Title: Vitis vinifera VITISV_021647 Serpin domain-containing protein

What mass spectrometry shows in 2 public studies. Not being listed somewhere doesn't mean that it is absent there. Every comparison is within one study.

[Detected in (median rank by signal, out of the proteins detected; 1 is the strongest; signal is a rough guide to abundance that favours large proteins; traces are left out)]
  leaf petiole	no. 640 of 3900 (1 study)
  leaf petiole (Vitis vinifera with Grapevine red blotch virus)	no. 670 of 4000 (1 study)
  young leaf (Vitis vinifera with Grapevine red blotch virus)	no. 930 of 2400 (1 study)
  young leaf	no. 950 of 2400 (1 study)
  berry skin	no. 640 of 1000 (1 study)
  leaf (Vitis vinifera with Grapevine red blotch virus)	no. 1700 of 3000 (1 study)
  leaf	no. 1700 of 2900 (1 study)